Title: Chronic gestational hypoxia and oxylipins in fetal sheep carotid artery

Pregnant ewes were kept at a high-altitude research station (3800 m) for more than 100 days of gestation, and carotid arteries from their fetuses were compared with those from fetuses of ewes kept near sea level. Oxylipins, oxidized fatty acid mediators of vascular tone and inflammation, were measured with a targeted LC-MS/MS panel.

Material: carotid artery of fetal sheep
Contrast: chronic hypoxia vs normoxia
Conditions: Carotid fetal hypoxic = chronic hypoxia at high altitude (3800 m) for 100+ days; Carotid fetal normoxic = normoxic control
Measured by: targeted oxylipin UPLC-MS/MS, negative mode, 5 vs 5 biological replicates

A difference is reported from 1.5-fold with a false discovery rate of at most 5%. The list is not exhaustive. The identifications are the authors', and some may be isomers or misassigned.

Of 59 compounds compared, none was higher and 1 lower in “Carotid fetal hypoxic” than in “Carotid fetal normoxic”.

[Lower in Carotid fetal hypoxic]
15-HEPE: 4.7×, 5/5 agree.

15-HEPE, a 15-lipoxygenase product of the omega-3 fatty acid EPA, is lower after hypoxia.